## APZ42_031427 (Phosphoenolpyruvate carboxykinase (GTP)), Daphnia magna [A0A164MW84]

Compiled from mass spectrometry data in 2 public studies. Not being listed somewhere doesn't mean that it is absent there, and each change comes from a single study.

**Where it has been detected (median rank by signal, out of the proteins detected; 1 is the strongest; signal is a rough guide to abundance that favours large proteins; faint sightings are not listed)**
whole organism — rank 500 of 2300 (1 study)
gut — rank 780 of 5000 (1 study)
whole body — rank 800 of 4400 (1 study)